# Macaca fascicularis SLC6A1 Transporter

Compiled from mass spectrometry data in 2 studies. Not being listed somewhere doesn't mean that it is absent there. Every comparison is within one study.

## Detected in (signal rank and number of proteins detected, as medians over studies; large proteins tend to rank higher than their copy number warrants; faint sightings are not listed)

cerebral cortex	rank 500 of 5300 (1 study)
spinal cord	rank 900 of 5200 (1 study)

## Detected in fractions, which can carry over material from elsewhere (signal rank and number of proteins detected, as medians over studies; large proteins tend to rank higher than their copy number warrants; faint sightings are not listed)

cerebral cortex, synaptosomes	rank 530 of 7900 (1 study)